Title: TG 16:0_38:4

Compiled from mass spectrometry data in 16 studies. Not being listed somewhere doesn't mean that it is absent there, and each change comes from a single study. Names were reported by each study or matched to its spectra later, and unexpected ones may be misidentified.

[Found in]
* blood plasma (Homo sapiens) [4 studies]
* liver (Mus musculus) [2 studies]
* blood serum (Homo sapiens) [1 study]
* umbilical cord blood plasma (Homo sapiens) [1 study]
* MCF-7 cells (Homo sapiens) [1 study]
* T-47D cells (Homo sapiens) [1 study]
* feces (Homo sapiens) [1 study]
* A549 cells (Homo sapiens) [1 study]
* T3M4 cells (Homo sapiens) [1 study]
* bone marrow-derived macrophages (Mus musculus) [1 study]
* liver tumor (Mus musculus) [1 study]
* blood plasma (Mus musculus) [1 study]
* liver (Rattus norvegicus) [1 study]

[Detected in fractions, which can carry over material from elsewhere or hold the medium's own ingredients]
* SH-SY5Y cells, endolysosomes (Homo sapiens) [1 study]

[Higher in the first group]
* acetylated LDL preload vs untreated [bone marrow-derived macrophages from male C57BL/6J mice]: 23-fold (n=4)
* TLR3 ligand (48 h) vs untreated [bone marrow-derived macrophages from male C57BL/6J mice]: 23-fold (n=4)
* TLR4 ligand (48 h) vs untreated [bone marrow-derived macrophages from male C57BL/6J mice]: 40-fold (n=4)
* TLR3 ligand (48 h) vs no ligand, both preloaded with acetylated LDL [bone marrow-derived macrophages from male C57BL/6J mice]: 4.1-fold (n=4); this study has 3 more such comparisons
* TLR3 ligand (24 h) vs untreated [bone marrow-derived macrophages differentiated in culture from C57BL/6J mice]: 5.2-fold (n=4)
* TLR4 ligand (24 h) vs untreated [bone marrow-derived macrophages differentiated in culture from C57BL/6J mice]: 3.7-fold (n=4)
* TLR2 ligand (48 h) vs untreated [bone marrow-derived macrophages differentiated in culture from C57BL/6J mice]: 1.6-fold (n=4)
* TLR3 ligand (48 h) vs untreated [bone marrow-derived macrophages differentiated in culture from C57BL/6J mice]: 26-fold (n=4); this study has 2 more such comparisons
* TLR2 ligand (48 h) vs untreated, wild type [bone marrow-derived macrophages from C57BL/6J mice]: 1.8-fold (n=4)
* TLR3 ligand (48 h) vs untreated, wild type [bone marrow-derived macrophages from C57BL/6J mice]: 16-fold (n=3)
* TLR4 ligand (48 h) vs untreated, wild type [bone marrow-derived macrophages from C57BL/6J mice]: 19-fold (n=4)
* TLR3 ligand (48 h) vs untreated, TRIF knockout [bone marrow-derived macrophages from C57BL/6J mice]: 1.7-fold (n=4)
* TLR4 ligand (48 h) vs untreated, TRIF knockout [bone marrow-derived macrophages from C57BL/6J mice]: 3.7-fold (n=3)
* TLR2 ligand (48 h) vs untreated [bone marrow-derived macrophages from C57BL/6J mice]: 1.6-fold (n=4)
* TLR3 ligand (48 h) vs untreated [bone marrow-derived macrophages from C57BL/6J mice]: 33-fold (n=4)
* TLR4 ligand (48 h) vs untreated [bone marrow-derived macrophages from C57BL/6J mice]: 19-fold (n=4)
* TLR7 ligand (48 h) vs untreated [bone marrow-derived macrophages from C57BL/6J mice]: 7.9-fold (n=4); this study has 2 more such comparisons
* interferon-beta vs untreated [bone marrow-derived macrophages from C57BL/6J mice, wild-type]: 1.7-fold (n=4)
* interferon-gamma vs untreated [bone marrow-derived macrophages from C57BL/6J mice, wild-type]: 2-fold (n=4)
* TLR3 ligand vs untreated [bone marrow-derived macrophages from C57BL/6J mice, wild-type]: 13-fold (n=4)
* TLR4 ligand vs untreated [bone marrow-derived macrophages from C57BL/6J mice, wild-type]: 6.1-fold (n=4); this study has 3 more such comparisons
* high fat diet vs control diet, both PBS injected [liver of adult male C57BL/6N mice]: 8.6-fold (n=4)
* giredestrant (2 days) vs DMSO [human MCF-7 breast cancer cells]: 1.5-fold (n=4)
* giredestrant (7 days) vs DMSO [human MCF-7 breast cancer cells]: 3.4-fold (n=4)
* giredestrant (14 days) vs DMSO [human MCF-7 breast cancer cells]: 2.3-fold (n=4)
* giredestrant (1 nM, 7 days) vs DMSO [human MCF-7 breast cancer cells]: 3.6-fold (n=4)
* palbociclib (200 nM, 7 days) vs DMSO [human MCF-7 breast cancer cells]: 2.8-fold (n=4)
* giredestrant plus palbociclib (7 days) vs DMSO [human MCF-7 breast cancer cells]: 12-fold (n=4)
* giredestrant (1 nM, 7 days) vs DMSO [human T-47D breast cancer cells]: 2-fold (n=4)
* palbociclib (200 nM, 7 days) vs DMSO [human T-47D breast cancer cells]: 1.7-fold (n=4)
* giredestrant plus palbociclib (7 days) vs DMSO [human T-47D breast cancer cells]: 2.8-fold (n=4)